== RTCA – RNA 3'-terminal phosphate cyclase, Homo sapiens [O00442] (entries 1 to 269 of 808) ==

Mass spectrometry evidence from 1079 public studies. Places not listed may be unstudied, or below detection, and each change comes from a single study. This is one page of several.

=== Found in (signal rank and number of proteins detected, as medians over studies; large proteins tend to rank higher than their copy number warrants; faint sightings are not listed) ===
blood — #410 of 3400 (1 study)
germinal vesicle oocytes — #560 of 6000 (1 study)
DAOY cells — #570 of 5900 (2 studies, 480 to 660)
2-cell embryo — #640 of 6100 (1 study)
LPS141 cells — #710 of 6600 (1 study)
SCaBER cells — #660 of 5400 (1 study)
lens — #300 of 880 (2 studies, 270 to 320)
SaOS-2 cells — #740 of 5400 (2 studies, 470 to 1000)
iPSC-derived endothelial cells — #910 of 6700 (1 study)
tonsil — #820 of 5000 (1 study)
A1847 cells — #850 of 4400 (1 study)
lymphoma cell lines — #1200 of 9100 (1 study)
cardiac organoids — #940 of 5200 (2 studies, 750 to 1100)
medulloblastoma tumor — #1200 of 8300 (1 study)
skin organoid epidermis — #1100 of 7100 (1 study)
induced neurons — #1000 of 5900 (5 studies, 810 to 2100)
ES-2 cells — #950 of 4800 (1 study)
choroid plexus organoids — #1100 of 6300 (1 study)
oocytes — #640 of 1900 (1 study)
HFFF-TERT fibroblasts (Homo sapiens with human cytomegalovirus) — #1100 of 5800 (1 study)
iPSC-derived neurons — #1200 of 6800 (6 studies, 410 to 1900)
articular chondrocytes — #1300 of 7200 (1 study)
KURAMOCHI cells — #1100 of 5100 (1 study)
Panc 10.05 cells — #1100 of 5500 (1 study)
blastocyst — #1200 of 5800 (1 study)
red blood cells — #450 of 880 (2 studies, 440 to 460)
kidney tubulointerstitium — #1300 of 6800 (1 study)
PSN1 cells — #1500 of 8900 (1 study)
prostate tumor orthograft (Homo sapiens with Mus musculus) — #860 of 3000 (1 study)
liver spheroids — #1200 of 5900 (1 study)
NCI-H838 cells — #890 of 3100 (1 study)
microglia — #1400 of 7200 (1 study)
memory T cells — #1200 of 5500 (1 study)
GAMG cells — #1300 of 7000 (2 studies, 1000 to 1700)
THP-1 macrophages (Homo sapiens with Vaccinia virus) — #1400 of 7200 (1 study)
fibroblasts (Homo sapiens with human cytomegalovirus) — #1300 of 6600 (1 study)
OVCAR-8 cells — #1200 of 6000 (3 studies, 1100 to 1300)
NCI-H1568 cells — #1400 of 7200 (1 study)
infected red blood cells (Plasmodium falciparum with Homo sapiens) — #710 of 1900 (1 study)
JHOC-5 cells — #1400 of 6900 (2 studies, 1100 to 1700)
KM12L4a cells — #1300 of 5600 (1 study)
TIG-3 cells — #1400 of 6700 (1 study)
THP-1 macrophages — #1200 of 4800 (8 studies, middle half 1000 to 1400)
LS180 cells — #1800 of 11000 (1 study)
neurons — #1300 of 5800 (1 study)
H460 cells — #1400 of 6500 (1 study)
placenta barrier model — #1400 of 7000 (1 study)
iPSC-derived macrophages — #1200 of 4500 (4 studies, 870 to 1600)
medulloblastoma — #1500 of 7700 (2 studies, 1200 to 1900)
organotypic epidermis — #1400 of 6700 (1 study)
CD8+ T cell clones — #930 of 2800 (1 study)
COR-L24 cells — #1600 of 8500 (1 study)
H1299 cells — #1500 of 7300 (3 studies, 910 to 2100)
NCH82 cells — #910 of 2600 (1 study)
naive T cells — #1300 of 5400 (1 study)
OVSAHO cells — #1300 of 5000 (1 study)
chronic lymphocytic leukemia cells — #1100 of 3800 (3 studies, 620 to 1100)
LNCaP cells — #1400 of 6100 (6 studies, 980 to 1800)
adrenal medulla — #900 of 2400 (1 study)
HEK293 Flp-In cells — #1700 of 8400 (1 study)
iPSC-derived neural cells — #1700 of 8300 (1 study)
cancer-associated fibroblasts — #1500 of 6700 (2 studies, 1400 to 1600)
triple-negative breast cancer cells — #880 of 2300 (1 study)
heart left ventricle — #1400 of 5500 (3 studies, 1100 to 1800)
skeletal muscle myotubes — #1100 of 3400 (2 studies, 710 to 1500)
midbrain organoids — #1500 of 6300 (1 study)
CD4+ CAR-T cells — #1300 of 5100 (1 study)
intestinal organoid monolayers (Homo sapiens with microbial community) — #1500 of 6300 (1 study)
Ramos cells — #1300 of 4500 (5 studies, 890 to 3300)
H4 neuroglioma cells — #1100 of 3500 (1 study)
cardiac endothelial cells — #1800 of 8400 (1 study)
regulatory T cells — #1100 of 3100 (1 study)
intestinal epithelial cell monolayers — #1400 of 5500 (1 study)
blood outgrowth endothelial cells — #1800 of 8300 (1 study)
coronary artery endothelial cells — #1200 of 3900 (4 studies, 1100 to 1600)
mesenchymal stem cells — #1500 of 6300 (3 studies, 1500 to 1700)
bronchial epithelial cells (Homo sapiens with Severe acute respiratory syndrome coronavirus 2) — #1400 of 5400 (1 study)
QBI-293 cells — #1700 of 7000 (1 study)
pancreatic tumor — #1800 of 8200 (2 studies, 1400 to 2200)
luminal progenitor cells — #1500 of 5800 (1 study)
HFFF-TERT fibroblasts (Homo sapiens with Human betaherpesvirus 5) — #1700 of 7000 (2 studies, 1000 to 2300)
WaGa cells (Homo sapiens with Merkel cell polyomavirus) — #1300 of 4200 (1 study)
cultured breast cell line — #1700 of 6900 (1 study)
jejunal enterocytes — #1600 of 6200 (1 study)
HFFF-TERT fibroblasts (Homo sapiens with Vaccinia virus) — #1700 of 6900 (2 studies, 1600 to 1800)
bronchial epithelial cells (Homo sapiens with Severe acute respiratory syndrome-related coronavirus) — #1500 of 5400 (1 study)
HFFF-TERT fibroblasts — #1700 of 6900 (2 studies, 1600 to 1800)
dentate gyrus — #1400 of 4900 (1 study)
entorhinal cortex — #1400 of 4800 (1 study)
iPSC-derived midbrain dopaminergic neurons — #1700 of 6800 (2 studies, 1500 to 1800)
exocrine pancreas — #1600 of 5800 (2 studies, 1000 to 2100)
occipital cortex — #1300 of 3800 (1 study)
conventional CD4+ T cells — #1100 of 3000 (1 study)
HaCaT cells (Homo sapiens with Human alphaherpesvirus 1) — #1600 of 5800 (1 study)
LM2 cells — #1800 of 7400 (1 study)
melanoma — #1800 of 7300 (3 studies, 1600 to 2500)
iPSC-derived midbrain progenitor cells — #1700 of 6700 (1 study)
synovial fibroblasts — #1600 of 6000 (1 study)
OCI-Ly1 cells — #1800 of 7900 (1 study)
OECM-1 cells — #1700 of 6700 (1 study)
iPSC-derived dopaminergic neurons — #1900 of 8800 (1 study)
double-positive cells — #1600 of 5800 (1 study)
T-ALL cells — #1800 of 7500 (1 study)
liver metastasis — #1700 of 7000 (1 study)
HEL cells — #1500 of 5500 (1 study)
lung endothelial cells — #1900 of 8500 (1 study)
1321N1 cells — #2200 of 11000 (1 study)
CD4+ T cells — #1500 of 5200 (4 studies, 1300 to 5100)
left ventricle — #1500 of 5000 (5 studies, 1100 to 2300)
CD3+ T cells — #1200 of 3100 (1 study)
myospheres — #1000 of 2500 (1 study)
AML blasts — #1600 of 5800 (2 studies, 890 to 2300)
kidney — #1300 of 3900 (5 studies, 920 to 3400)
left atrium — #1500 of 5300 (1 study)
kidney tubular epithelial cells — #2000 of 9200 (1 study)
parietal cortex — #1300 of 3700 (1 study)
right atrium — #1500 of 5200 (2 studies, 1500 to 1600)
THP-1 cells — #1400 of 4400 (17 studies, middle half 940 to 1800)
kidney endothelial cells — #2000 of 8500 (1 study)
temporal cortex — #1500 of 4800 (2 studies, 1400 to 1600)
MD55A3 cells — #1900 of 7700 (1 study)
low-grade serous ovarian cancer cells — #1200 of 3400 (1 study)
breast — #1600 of 5900 (3 studies, 1400 to 2400)
liver endothelial cells — #2000 of 8400 (1 study)
lentoid bodies — #2000 of 8700 (1 study)
SNU-C5 cells (Homo sapiens with Escherichia coli) — #2100 of 9100 (1 study)
IMR-90 cells — #1900 of 7500 (1 study)
ovarian carcinoma — #1400 of 4400 (1 study)
right ventricle myocardium — #1100 of 2600 (1 study)
Hs 578T cells — #1600 of 5600 (2 studies, 1400 to 1900)
myoblasts (Homo sapiens with Zika virus) — #1300 of 3300 (1 study)
SK-N-BE(2)-C cells — #1500 of 4700 (1 study)
iPSC-derived microglia — #1500 of 4800 (4 studies, 850 to 2600)
SK-MEL-28 cells — #1800 of 7000 (2 studies, 1600 to 2100)
skeletal muscle — #1100 of 2700 (11 studies, middle half 1000 to 1400)
LNCaP AI cells — #1800 of 6700 (1 study)
MKL-1 cells (Homo sapiens with Merkel cell polyomavirus) — #1400 of 3900 (1 study)
LP-1 cells — #2000 of 8100 (1 study)
pancreatic neuroendocrine neoplasm — #1900 of 7000 (1 study)
jejunal mucosa — #1800 of 6400 (1 study)
SW1463 cells — #2100 of 8600 (1 study)
SK-MEL-239 cells — #1500 of 4700 (1 study)
temporal lobe — #1400 of 3800 (1 study)
low-grade serous ovarian carcinoma cell lines — #1700 of 5500 (1 study)
honeycomb cyst airway — #1300 of 3500 (1 study)
HPAC cells — #1800 of 6100 (1 study)
NCI-H660 cells — #2200 of 9500 (1 study)
umbilical vein endothelial cells — #1700 of 5600 (4 studies, 1400 to 2100)
pancreatic β-like cell spheroids — #1100 of 2400 (1 study)
SNU-C5 cells — #2000 of 8000 (1 study)
cardiac fibroblasts — #1300 of 3200 (2 studies)
iPSC-derived neuronal cells — #2000 of 7600 (1 study)
MRC-5 cells — #1800 of 5900 (1 study)
mammary epithelial and breast cancer cell lines — #1500 of 4300 (1 study)
limbal epithelial stem cells — #1500 of 4100 (1 study)
MRC-5 cells (Homo sapiens with Simian adenovirus Y25 with Severe acute respiratory syndrome coronavirus 2) — #1800 of 5900 (1 study)
endothelial colony forming cells — #2100 of 8300 (1 study)
Flp-In 293 cells — #2000 of 7700 (1 study)
aortic endothelial cells — #1800 of 6100 (2 studies, 1500 to 2200)
NIH:OVCAR-3 cells — #1600 of 4900 (1 study)
brain endothelial cells — #2100 of 8500 (1 study)
HUVEC — #1800 of 6300 (6 studies, 980 to 2300)
iPSC-derived astrocytes (Homo sapiens with JC polyomavirus) — #2000 of 7600 (1 study)
NCI-H23 cells — #1700 of 5400 (2 studies, 1300 to 2100)
perirhinal cortex — #1600 of 4900 (1 study)
brain — #1400 of 3800 (5 studies, 240 to 3000)
A2780 cells — #2000 of 7300 (3 studies, 2000 to 2400)
NCI-H292 cells — #1800 of 6000 (1 study)
CD8+ CAR-T cells — #1900 of 6400 (1 study)
patient-derived tumoroids — #1900 of 6600 (1 study)
mammary xenograft tumor (Homo sapiens with Mus musculus) — #2100 of 8100 (1 study)
lung — #1800 of 5800 (5 studies, 1500 to 2700)
HCT-15 cells — #1700 of 5400 (1 study)
Ewing sarcoma xenograft tumors (Homo sapiens with Mus musculus) — #1800 of 5600 (1 study)
dermal fibroblasts — #1800 of 5700 (8 studies, middle half 1600 to 2000)
MOLM-13 cells — #2100 of 7600 (2 studies, 1500 to 2700)
AsPC-1 cells — #1700 of 5300 (2 studies, 1400 to 2000)
cultured adipocytes — #1800 of 6000 (1 study)
left ventricle myocardium — #1200 of 2700 (2 studies, 1000 to 1500)
bronchial epithelial cells — #1800 of 5500 (1 study)
NT2-D1 cells — #1700 of 4800 (1 study)
internal thoracic artery endothelial cells — #1300 of 3000 (1 study)
A375 cells — #1800 of 5900 (12 studies, middle half 1600 to 2000)
HMy2.C1R cells — #2100 of 7700 (1 study)
brainstem — #1500 of 4000 (1 study)
cortical plate — #1200 of 2600 (1 study)
UT-7 cells — #1800 of 5900 (1 study)
K562 cells — #1900 of 6000 (22 studies, middle half 1400 to 2500)
tumor-associated macrophages — #1600 of 4700 (2 studies, 960 to 2300)
bone marrow mesenchymal stem cells — #1500 of 4000 (3 studies, 1200 to 2700)
pancreatic duct-like organoids — #1700 of 5200 (2 studies, 1300 to 2100)
OV81.2 cells — #2100 of 7200 (1 study)
RERF-LC-KJ cells — #1400 of 3300 (1 study)
platelets — #1400 of 3500 (3 studies, 370 to 1700)
MNT-1 cells — #1800 of 5800 (2 studies, 1300 to 2400)
DKFZ-BT40 cells — #1800 of 5600 (1 study)
HUVEC-CS cells — #1900 of 5900 (1 study)
prefrontal cortex — #2300 of 8500 (1 study)
JJN-3 cells — #2300 of 8400 (1 study)
white matter — #1800 of 5200 (2 studies)
CD4+CCR6+ T cells — #1800 of 5000 (1 study)
myoblasts — #1300 of 2700 (2 studies, 1200 to 1300)
lung tumor — #1700 of 4700 (5 studies, 1100 to 2800)
teratoma — #1500 of 3400 (1 study)
jejunal enteroids — #2000 of 6700 (1 study)
Huh1 cells — #1900 of 5900 (2 studies, 1500 to 2300)
cerebral organoids — #2000 of 6100 (7 studies, 1200 to 2800)
trophectoderm-like cells — #2300 of 8600 (1 study)
T cells — #1600 of 3900 (6 studies, 1100 to 2500)
dermal microvascular endothelial cells — #2100 of 6700 (2 studies, 1900 to 2200)
HEK293T cells — #1900 of 5600 (38 studies, middle half 1400 to 2500)
cancer cell lines — #2100 of 6900 (2 studies, 2000 to 2200)
sperm — #1800 of 5000 (4 studies, 1500 to 2600)
skin — #1800 of 5000 (4 studies, 1400 to 2400)
SEM cells — #2300 of 8100 (1 study)
C3A cells — #1500 of 3400 (1 study)
cervical squamous cell carcinoma cells — #2000 of 6300 (1 study)
LS1034 cells — #2200 of 7900 (1 study)
femoral artery — #1500 of 3600 (1 study)
peripheral blood mononuclear cells — #2000 of 5900 (5 studies, 1200 to 2200)
endothelial cells — #1700 of 4300 (1 study)
A-498 cells — #2200 of 7400 (1 study)
RKO cells — #1900 of 5600 (8 studies, middle half 1700 to 2400)
MDA-MB-468 cells — #1900 of 5600 (5 studies, 1200 to 1900)
mature monocyte-derived dendritic cells (Homo sapiens with human herpesvirus 2) — #1600 of 3800 (1 study)
iPSC-derived astrocytes — #2100 of 6800 (4 studies, 1700 to 3200)
RPE1 cells — #1600 of 3800 (4 studies, 1000 to 1900)
carotid artery — #1200 of 2200 (1 study)
hTERT RPE-1 cells — #2200 of 7100 (3 studies, 1900 to 3200)
glioblastoma cells — #2100 of 6800 (4 studies, 1900 to 2700)
U-87 MG cells — #1800 of 5200 (4 studies, 1100 to 2500)
CD34+ hematopoietic stem/progenitor cells — #2200 of 7000 (1 study)
enteroids — #2100 of 6300 (1 study)
neural stem cells — #2400 of 8400 (2 studies, 1800 to 2900)
U1 cells (Homo sapiens with Human immunodeficiency virus 1) — #2100 of 6400 (1 study)
Jurkat cells — #2100 of 6300 (16 studies, middle half 1800 to 2800)
A431/CCKBR cells — #1500 of 3500 (1 study)
heart — #1700 of 4300 (2 studies, 1500 to 2000)
H4 cells — #1900 of 5100 (1 study)
SCC-25 cells — #1500 of 3300 (1 study)
pancreas — #1800 of 4500 (5 studies, 1700 to 2500)
MOLT-4 cells — #2000 of 5600 (2 studies, 1400 to 2500)
KBM-7 cells — #2300 of 7500 (1 study)
SW1710 cells — #1300 of 2500 (1 study)
soleus muscle — #1800 of 4700 (2 studies, 1300 to 2300)
sputum — #1300 of 2600 (1 study)
HT-1080 cells — #2100 of 6600 (4 studies, 1900 to 2800)
A549 cells (Homo sapiens with Simian adenovirus Y25 with Severe acute respiratory syndrome coronavirus 2) — #2100 of 6400 (1 study)
NCI-H929 cells — #2400 of 8500 (1 study)
RD cells (Homo sapiens with Enterovirus A71) — #1300 of 2600 (1 study)
esophagus — #2000 of 5900 (2 studies, 1400 to 2600)
A431 cells — #2100 of 6200 (4 studies, 1300 to 3500)
prostate — #1800 of 4700 (2 studies, 1400 to 2200)
AGS cells — #1900 of 5300 (3 studies, 1500 to 2200)
MDA-MB-231-LM2 cells — #2000 of 5600 (1 study)
ovarian tumor — #2300 of 7300 (3 studies, 2200 to 2400)
SK-OV-3 cells — #1900 of 4800 (3 studies, 1600 to 2500)
Caki-1 cells — #1300 of 2200 (1 study)
cerebral cortex — #2000 of 5500 (5 studies, 1600 to 4200)
trophectoderm stem cells — #1500 of 3000 (1 study)
CA1 region of hippocampus — #2000 of 5300 (1 study)
bone marrow mesenchymal stromal cells — #1900 of 4800 (2 studies, 1400 to 2300)
cholangiocytes — #2300 of 7500 (1 study)
dermal lymphatic endothelial cells — #1800 of 4600 (1 study)
THP-1 cells (Homo sapiens with Mycobacterium marinum) — #1500 of 3100 (1 study)
HEL92.1.7 cells — #2100 of 5800 (1 study)
mature monocyte-derived dendritic cells (Homo sapiens with human herpesvirus 1) — #1700 of 3800 (1 study)
SK-MEL-2 cells — #2200 of 6600 (1 study)
renal proximal tubular epithelial cells (Homo sapiens with BK polyomavirus) — #2300 of 7500 (1 study)